**MRPS14 (Uncharacterized protein) in Gallus gallus**

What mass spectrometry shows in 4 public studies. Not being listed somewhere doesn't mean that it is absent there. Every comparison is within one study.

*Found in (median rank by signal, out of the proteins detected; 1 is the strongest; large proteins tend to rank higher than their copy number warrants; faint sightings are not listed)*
  chondrogenic micromass culture	rank 3000 of 5900 (1 study)
  DT40 cells	rank 3300 of 5100 (2 studies, 2800 to 3700)

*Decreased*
  day 15 vs day 1 of chondrogenic culture [chondrogenic micromass cultures from chicken embryonic limb bud chondroprogenitor cells]: 2× (n=3)
  day 6 vs day 1 of chondrogenic culture [chondrogenic micromass cultures from chicken embryonic limb bud chondroprogenitor cells]: 3.9× (n=3)

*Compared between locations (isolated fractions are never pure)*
  migrasomes (trypsin) vs cell body [Gallus gallus embryo cells]: 1.8× higher (n=2)